Title: Claudin-6 (CLDN6), Homo sapiens [P56747]

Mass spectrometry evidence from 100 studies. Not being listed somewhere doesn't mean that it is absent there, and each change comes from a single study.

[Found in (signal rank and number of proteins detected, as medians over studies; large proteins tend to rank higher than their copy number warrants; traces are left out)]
* embryo; rank 110 of 1200 (1 study)
* induced hepatocytes; rank 290 of 5900 (1 study)
* iPSC-derived cardiomyocyte differentiation culture; rank 260 of 4400 (1 study)
* trophectoderm-like cells; rank 410 of 8600 (1 study)
* ChiPS4 cells; rank 390 of 3900 (1 study)
* induced pluripotent stem cells; rank 620 of 7200 (19 studies, middle half 400 to 1100)
* maternal-fetal contact region; rank 270 of 1200 (1 study)
* pluripotent stem cells; rank 660 of 5600 (1 study)
* blastocyst; rank 690 of 5800 (1 study)
* hepatic progenitor cells; rank 620 of 3400 (1 study)
* NT2 cells; rank 850 of 6100 (2 studies, 270 to 1400)
* hepatocyte-like cells; rank 630 of 3300 (1 study)
* embryonic stem cells; rank 970 of 7100 (6 studies, 140 to 2400)
* iPSC-derived cardioids; rank 810 of 4600 (1 study)
* pancreatic duct-like organoids; rank 780 of 4200 (1 study)
* NT2-D1 cells; rank 910 of 4800 (1 study)
* iPSC-derived cardiomyocytes; rank 1100 of 6000 (5 studies, 500 to 2000)
* 1411H cells; rank 700 of 2100 (1 study)
* trophoblast stem cells; rank 1300 of 5200 (2 studies, 430 to 2200)
* amniotic fluid cells; rank 860 of 2200 (2 studies, 570 to 1200)
* H9 embryonic stem cells; rank 1400 of 4600 (1 study)
* iPSC-derived cardiac cells; rank 1700 of 6800 (1 study)
* Huh7 cells; rank 2000 of 8200 (5 studies, 1300 to 3400)
* NIH:OVCAR-3 cells; rank 1600 of 4900 (1 study)
* AGS cells; rank 1700 of 5300 (3 studies, 1500 to 1700)
* iPS cells; rank 1400 of 3400 (5 studies, 300 to 1800)
* Huh7 cells (Homo sapiens with Severe acute respiratory syndrome coronavirus 2); rank 1900 of 5900 (2 studies)
* gastric cancer cell lines; rank 2300 of 7500 (1 study)
* BeWo b30 cells; rank 1800 of 4000 (1 study)
* 2102Ep cells; rank 1600 of 3200 (1 study)
* stem cell-derived cerebral organoids; rank 2100 of 5600 (1 study)
* induced neurons; rank 2800 of 7600 (3 studies, 860 to 2800)
* cardiac organoids; rank 2300 of 5200 (2 studies, 2000 to 2600)
* HepG2 cells; rank 3100 of 8200 (9 studies, middle half 2500 to 4200)
* Huh7 cells (Homo sapiens with SARS coronavirus); rank 2800 of 6500 (1 study)
* ABC-1 cells; rank 2100 of 3300 (1 study)
* placenta barrier model; rank 3100 of 7200 (1 study)
* kidney organoids; rank 2400 of 4200 (1 study)
* embryoid bodies; rank 3200 of 7200 (1 study)
* iPSC-derived neurons; rank 3400 of 7500 (4 studies, 1400 to 3900)
* Caco-2 cells (Homo sapiens with Severe acute respiratory syndrome coronavirus 2); rank 2900 of 5200 (1 study)
* choroid plexus organoids; rank 3300 of 6300 (1 study)
* Huh7 cells (Homo sapiens with MERS coronavirus); rank 3500 of 6900 (1 study)
* naive pluripotent stem cells; rank 2800 of 4300 (1 study)
* pancreatic stellate cells; rank 2900 of 4200 (1 study)
* ovarian tumor; rank 4100 of 7300 (1 study)
* 293T cells; rank 4300 of 7600 (1 study)
* 293T cells (Homo sapiens with Severe acute respiratory syndrome coronavirus 2); rank 4300 of 7600 (1 study)
* iPSC-derived midbrain progenitor cells; rank 4100 of 6700 (1 study)

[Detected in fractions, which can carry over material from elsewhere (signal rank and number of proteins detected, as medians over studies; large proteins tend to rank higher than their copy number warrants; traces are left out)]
* induced pluripotent stem cells, mitochondria-enriched membranes; rank 22 of 3300 (1 study)
* HT-1197 cells, amyloid fraction; rank 50 of 1500 (1 study)
* amniotic fluid, extracellular vesicles; rank 170 of 3400 (3 studies, 91 to 260)
* virions (Zaire ebolavirus with Homo sapiens); rank 290 of 3300 (1 study)
* Man-13 embryonic stem cells, culture medium; rank 300 of 2300 (1 study)
* 16HBE14o- cells, microvesicles (Homo sapiens with Mycobacteroides abscessus); rank 1100 of 4500 (1 study)
* NCCIT cells, membranes; rank 940 of 3400 (1 study)
* naive pluripotent stem cells, chromatin; rank 1400 of 5600 (1 study)

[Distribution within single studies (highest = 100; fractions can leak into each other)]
* esophagus cancer cell lines 100, pancreas cancer cell lines 67, stomach cancer cell lines 63, ovary cancer cell lines 63, down to skin cancer cell lines 7
* induced pluripotent stem cells 100, embryoid bodies 40, foreskin fibroblasts 7
* induced pluripotent stem cells 100, RKO cells 5, HT-29 cells 4
* embryonic stem cells 100, embryoid bodies 42, foreskin fibroblasts 14
* embryonic stem cells 100, embryoid bodies 89, foreskin fibroblasts 16
* embryonic stem cells 100, 2102Ep cells 86
* induced pluripotent stem cells 100, iPSC-derived endothelial cells 1
* HuH-6 cells 100, Huh7 cells 89, HepG2 cells 10, SNU-182 cells 5, down to SNU-387 cells 3
* Huh-6 cells 100, Huh7 cells 89, HepG2 cells 10, SNU-182 cells 5, down to SNU-387 cells 3
* NIH:OVCAR-3 cells 100

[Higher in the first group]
* Q-VD-OPh vs DMSO vehicle, in normal human epidermal keratinocytes cultured from neonatal foreskin: 2.5× (n=3)
* 10 mM FAC with copper vs untreated, in human Huh7 hepatoma cells: 1.5× (n=4)
* iPSC 201B7 vs parental dermal fibroblasts, in human induced pluripotent stem cells 201B7 vs human dermal fibroblasts HDF1388 in culture: quantified only in iPSC (n=3)

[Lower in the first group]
* nsp15 H235A EndoU mutant vs wild-type SARS-CoV-2 (72 h), in human stem cell-derived lung alveolar type II epithelial cells: 1.7× (n=3)
* nsp15 K290A EndoU mutant vs wild-type SARS-CoV-2 (72 h), in human stem cell-derived lung alveolar type II epithelial cells: 2.4× (n=3)
* cortical organoids (IDMA medium) vs undifferentiated iPSCs, in 10-week cortical organoids differentiated from human induced pluripotent stem cells vs human induced pluripotent stem cells (UCLiOO017-A-1 line): quantified only in iPSC (n=3)
* cortical organoids (BrainPhys medium) vs undifferentiated iPSCs, in 10-week cortical organoids differentiated from human induced pluripotent stem cells vs human induced pluripotent stem cells (UCLiOO017-A-1 line): 5.4× (n=3)
* embryoid bodies vs iPSCs, in embryoid bodies differentiated from human hi12 iPSCs vs human hi12 induced pluripotent stem cells: 2.4× (n=3)
* embryoid body differentiation vs undifferentiated stem cells, in embryoid bodies differentiated from human H9 embryonic stem cells vs human H9 embryonic stem cells: 2.4× (n=3)
* day 20 of HC3X differentiation vs day 0 undifferentiated, in human induced pluripotent stem cells undergoing hepatogenic differentiation: 5.7× (n=4)
* HNF4A SUMO consensus motif mutant (K365R, D367A) vs wild type, at day 9, in hepatic progenitor cells (day 9 of differentiation) derived from human embryonic stem cells: 1.6× (n=4)
* HNF4A DNA-binding domain deletion vs wild type, at day 16, in immature hepatocytes (day 16 of differentiation) derived from human embryonic stem cells: 1.9× (n=4)
* induced hepatocytes vs iPSCs, both control, in induced hepatocytes differentiated from human iPSCs in culture vs human induced pluripotent stem cells: 1.9× (n=5)
* Ngn2-induced neurons (18 days) vs hiPSCs, in human hiPSC-derived Ngn2-induced neurons vs human hiPSCs: 14× (n=2)
* differentiation time point 10 vs time point 1, in human iPSC-derived NGN2-induced glutamatergic neurons: 8× (n=2)
* day 1 vs day 0 of neuronal differentiation, in H9 human embryonic stem cells differentiating into induced neurons by NGN2 induction: 1.3× (n=2)
* day 2 vs day 0 of neuronal differentiation, in H9 human embryonic stem cells differentiating into induced neurons by NGN2 induction: 4× (n=2)
* day 4 vs day 0 of neuronal differentiation, in H9 human embryonic stem cells differentiating into induced neurons by NGN2 induction: 19× (n=2)
* day 6 vs day 0 of neuronal differentiation, in H9 human embryonic stem cells differentiating into induced neurons by NGN2 induction: 56× (n=2); this study has 3 more such comparisons
* 9 days of differentiation vs undifferentiated iPSCs, in human iPSC-derived NGN2-induced glial-free excitatory neurons (igNeurons) differentiated from iPSCs: 3.1× (n=3)
* day 40 neurons vs undifferentiated iPSCs, in human iPSC-derived NGN2-induced glial-free excitatory neurons (igNeurons) differentiated from iPSCs: 3.2× (n=3)
* day 7 of neuronal induction vs undifferentiated iPSCs, in human iPSC-derived cells carrying doxycycline-inducible NGN2, cultured feeder-free: 25× (n=3)
* day 14 of neuronal induction vs undifferentiated iPSCs, in human iPSC-derived cells carrying doxycycline-inducible NGN2, cultured feeder-free: 14× (n=3)
* iPSC-derived endothelial cells (day 21) vs undifferentiated iPSCs, in human iPSC-derived endothelial cells vs human induced pluripotent stem cells: 130× (n=3)
* day 3 of neuronal differentiation vs undifferentiated iPSCs, in human KOLF2.1J iPSCs differentiated into neurons in culture: 12× (n=5)
* day 7 of neuronal differentiation vs undifferentiated iPSCs, in human KOLF2.1J iPSCs differentiated into neurons in culture: 33× (n=5)
* day 10 of neuronal differentiation vs undifferentiated iPSCs, in human KOLF2.1J iPSCs differentiated into neurons in culture: 49× (n=5)
* day 14 of neuronal differentiation vs undifferentiated iPSCs, in human KOLF2.1J iPSCs differentiated into neurons in culture: 62× (n=5); this study has 2 more such comparisons
* day 7 of differentiation vs day 0 iPSCs, in human Ff-I01 iPSCs differentiated into hepatocyte-like cells in 2D culture: 1.6× (n=3)
* day 9 of differentiation vs day 0 iPSCs, in human Ff-I01 iPSCs differentiated into hepatocyte-like cells in 2D culture: 1.6× (n=3)
* day 11 of differentiation vs day 0 iPSCs, in human Ff-I01 iPSCs differentiated into hepatocyte-like cells in 2D culture: 1.6× (n=3)
* differentiation time point 10 vs time point 1, in human iPSC-derived patterned motor neurons: 8.3× (n=2)
* neural progenitor cells vs pluripotent stem cells, in neural progenitor cells differentiated from human induced pluripotent stem cells vs human induced pluripotent stem cells: 28× (n=6)
* day 21 neural stem cells vs day 0 iPSCs, in 3D neural stem cell spheroids derived from human SBAD2 iPSCs by neural induction vs human SBAD2 induced pluripotent stem cells: quantified only in hiPSC D0 (n=5)
* 4 days vs 0 min of differentiation, in human pluripotent stem cells differentiating into cerebral organoids: 3.2× (n=4)
* 8 days vs 0 min of differentiation, in human pluripotent stem cells differentiating into cerebral organoids: 4.4× (n=4)

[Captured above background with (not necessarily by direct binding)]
* anti-G9a pull-down vs control IgG pull-down, in immunoprecipitates from human induced pluripotent stem cells: 3.7× (n=3, technical repeats)

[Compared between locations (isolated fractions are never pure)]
* embryonal carcinoma cells vs foreskin fibroblasts, in Homo sapiens: quantified only in EC cells (n=3)
* embryonic stem cells vs foreskin fibroblasts, in Homo sapiens: quantified only in hESCs (n=3)
* fibroblasts vs iPSCs, in Homo sapiens: 14× lower (n=3)
* foreskin fibroblasts vs H9 embryonic stem cells, in Homo sapiens: 6.8× lower (n=3)
* foreskin fibroblasts vs HS980 embryonic stem cells, in Homo sapiens: 6× lower (n=3)
* HT-29 cells vs iPSCs, in Homo sapiens: 23× lower (n=3)
* HUVECs vs iPSCs, in Homo sapiens: quantified only in iPSC (n=3)
* hiPS cells vs HEK293 cells, both carrying inducible KRAB-dCas9, in Homo sapiens: 250× higher (n=3)
* KURAMOCHI vs NIHOVCAR3 cells, in Homo sapiens: quantified only in NIHOVCAR3 (n=6)
* nucleus vs cytosol, in human neural stem cells: 2.1× higher (n=4)
* RKO cells vs iPSCs, in Homo sapiens: 19× lower (n=3)

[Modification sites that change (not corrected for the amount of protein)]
* S203 phosphorylation (P56747): 1 day vs 0 min of differentiation, in human pluripotent stem cells differentiating into cerebral organoids: 1.4× lower (n=4)
* S203 phosphorylation (P56747): 4 days vs 0 min of differentiation, in human pluripotent stem cells differentiating into cerebral organoids: 2.2× lower (n=4)
* S203 phosphorylation (P56747): 8 days vs 0 min of differentiation, in human pluripotent stem cells differentiating into cerebral organoids: 2.2× lower (n=4)
* S208 phosphorylation (P56747): 4 days vs 0 min of differentiation, in human pluripotent stem cells differentiating into cerebral organoids: 2.2× lower (n=4)
* S208 phosphorylation (P56747): 8 days vs 0 min of differentiation, in human pluripotent stem cells differentiating into cerebral organoids: 2.7× lower (n=4)
* S212 phosphorylation (P56747): 4 days vs 0 min of differentiation, in human pluripotent stem cells differentiating into cerebral organoids: 1.7× lower (n=4)
* T202 phosphorylation (P56747): 1 day vs 0 min of differentiation, in human pluripotent stem cells differentiating into cerebral organoids: 1.4× lower (n=4)
* T202 phosphorylation (P56747): 4 days vs 0 min of differentiation, in human pluripotent stem cells differentiating into cerebral organoids: 3.8× lower (n=4)
* T202 phosphorylation (P56747): 8 days vs 0 min of differentiation, in human pluripotent stem cells differentiating into cerebral organoids: 3.8× lower (n=4)
* T216 phosphorylation (P56747): 4 days vs 0 min of differentiation, in human pluripotent stem cells differentiating into cerebral organoids: 4.5× lower (n=4)
* T216 phosphorylation (P56747): 8 days vs 0 min of differentiation, in human pluripotent stem cells differentiating into cerebral organoids: 7.7× lower (n=4)
* Y200 phosphorylation (P56747): 4 days vs 0 min of differentiation, in human pluripotent stem cells differentiating into cerebral organoids: 3.1× lower (n=4)
* Y200 phosphorylation (P56747): 8 days vs 0 min of differentiation, in human pluripotent stem cells differentiating into cerebral organoids: 4.3× lower (n=4)
* Y214 phosphorylation (P56747): 4 days vs 0 min of differentiation, in human pluripotent stem cells differentiating into cerebral organoids: 2.2× lower (n=4)
* Y214 phosphorylation (P56747): 8 days vs 0 min of differentiation, in human pluripotent stem cells differentiating into cerebral organoids: 2.3× lower (n=4)